== Mus musculus Matk (Megakaryocyte-associated tyrosine-protein kinase) [P41242] ==

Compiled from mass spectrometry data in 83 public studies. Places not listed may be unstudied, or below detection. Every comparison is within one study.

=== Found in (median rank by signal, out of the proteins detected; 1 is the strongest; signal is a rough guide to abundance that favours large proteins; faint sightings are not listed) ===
• primary neurons [no. 1200 of 9200 (1 study)]
• osteoclasts [no. 1900 of 3400 (1 study)]
• cortical neurons [no. 2900 of 7700 (2 studies, 2200 to 3600)]
• blood basophils [no. 2000 of 3700 (1 study)]
• spinal cord macrophages [no. 3100 of 8400 (1 study)]
• midbrain [no. 2500 of 5100 (1 study)]
• hippocampal CA pyramidal cell layer [no. 2200 of 3800 (1 study)]
• cultured hippocampal neurons [no. 2400 of 4400 (1 study)]
• cerebral cortex [no. 3000 of 6800 (5 studies, 1200 to 4400)]
• B cells [no. 3100 of 7100 (2 studies, 1800 to 4400)]
• dentate gyrus [no. 2500 of 4700 (1 study)]
• corpus callosum [no. 2600 of 4500 (1 study)]
• hippocampal neurons [no. 3400 of 7300 (2 studies, 3300 to 3400)]
• quadriceps muscle [no. 2500 of 4000 (1 study)]
• hippocampus [no. 3100 of 5800 (17 studies, middle half 2600 to 3600)]
• cortex [no. 3400 of 6700 (1 study)]
• microglia [no. 3400 of 6300 (5 studies, 2500 to 3800)]
• prefrontal cortex [no. 3500 of 6300 (2 studies, 3100 to 3800)]
• frontal cortex [no. 2800 of 4200 (1 study)]
• brain [no. 3600 of 6700 (19 studies, middle half 3300 to 4300)]
• striatum [no. 3500 of 5700 (5 studies, 2300 to 4400)]
• forebrain excitatory neurons [no. 3200 of 4700 (1 study)]
• hypothalamus [no. 3900 of 6700 (4 studies, 2500 to 4600)]
• thalamus [no. 4500 of 8800 (1 study)]
• hematopoietic progenitor cells [no. 3900 of 6600 (1 study)]
• AML cells [no. 3700 of 5600 (1 study)]
• Th17 cells [no. 3900 of 6000 (1 study)]
• gonadal white adipocytes [no. 4700 of 7600 (1 study)]
• CD4+ T cells [no. 4800 of 7100 (1 study)]
• lymph node T cells [no. 4900 of 7000 (1 study)]
• blood progenitor cells [no. 5500 of 8300 (1 study)]

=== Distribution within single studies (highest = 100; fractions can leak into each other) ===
• hippocampus 100, cerebral cortex 92, cerebellum 26

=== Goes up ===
• Fa2h knockout vs wild type, at 13 months of age [myelin purified from brains of mice]: 1.4× (n=3)
• spared nerve injury vs sham, 10 days after surgery [L3-5 dorsal root ganglia of 12-week-old female mice]: 1.7× (n=6)
• 4 weeks vs 1 week of age [spleen of C57BL/6J mice]: 1.6× (n=10)

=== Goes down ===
• TLR9 ligand added vs none, in wild-type B cells stimulated with anti-IgM and anti-CD40 [splenic CD23+ B cells from mice, purified and stimulated in vitro]: 4.5× (n=4)
• TLR9 ligand added vs none, in Rock1 knockout B cells stimulated with anti-IgM and anti-CD40 [splenic CD23+ B cells from mice, purified and stimulated in vitro]: 3.6× (n=4)
• anti-CD40 (40 h) vs naive [B cells purified from lymph nodes of adult C57BL/6 mice]: 3.5× (n=3)
• anti-CD40 + IL-4 (40 h) vs naive [B cells purified from lymph nodes of adult C57BL/6 mice]: 17× (n=3)
• anti-IgM (40 h) vs naive [B cells purified from lymph nodes of adult C57BL/6 mice]: 4× (n=3)
• anti-IgM + anti-CD40 (40 h) vs naive [B cells purified from lymph nodes of adult C57BL/6 mice]: 4.7× (n=3); this study has 2 more such comparisons
• Compound 27 Elovl1 inhibitor (5 days) vs vehicle [cytoplasmic fraction of bone marrow cells from INR leukemic mice co-cultured with bone marrow endothelial cells]: 4.7× (n=3)
• APP NL-G-F knock-in vs wild type, 12 months old [CD11b-positive microglia isolated from cerebrum of mice]: 1.7× (n=3)

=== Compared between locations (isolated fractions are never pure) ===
• dorsal spinal cord vs dorsal root ganglia [Mus musculus]: quantified only in Spinal cord (n=6)